**Aminopeptidase PepS, putative (SAOUHSC_02092) in Staphylococcus aureus**

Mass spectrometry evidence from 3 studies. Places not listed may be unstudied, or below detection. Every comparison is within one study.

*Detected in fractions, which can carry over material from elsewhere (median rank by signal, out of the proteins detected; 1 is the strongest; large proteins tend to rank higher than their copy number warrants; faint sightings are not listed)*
cultured cells, culture medium: rank 210 of 800 (1 study)

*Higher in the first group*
Staphylococcus aureus USA300 JE2 strains grown in Mueller-Hinton broth | monensin-resistant mutant 3 vs susceptible parent strain | 1.3× (n=2)

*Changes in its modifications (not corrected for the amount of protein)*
S63 phosphorylation (Q2FX14): Staphylococcus aureus NCTC 8325 cells | acidic pH 5.5 vs pH 7.4, wild type | 3.6× higher (n=4)